**lsm6, LSM complex subunit lsm6, Schizosaccharomyces pombe**

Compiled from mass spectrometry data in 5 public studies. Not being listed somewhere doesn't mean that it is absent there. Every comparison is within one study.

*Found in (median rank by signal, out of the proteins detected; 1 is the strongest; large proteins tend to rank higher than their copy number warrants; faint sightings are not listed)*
- cultured cells  no. 1400 of 2400 (3 studies, 1300 to 1700)

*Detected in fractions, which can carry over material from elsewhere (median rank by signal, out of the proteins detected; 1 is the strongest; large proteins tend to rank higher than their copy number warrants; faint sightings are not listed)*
- cultured cells, culture medium  no. 730 of 2800 (1 study)

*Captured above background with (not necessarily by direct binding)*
- Bin3-Protein A pull-down vs untagged control pull-down, in Protein A pull-downs from Schizosaccharomyces pombe cells: quantified only in Bin3 bait (n=2)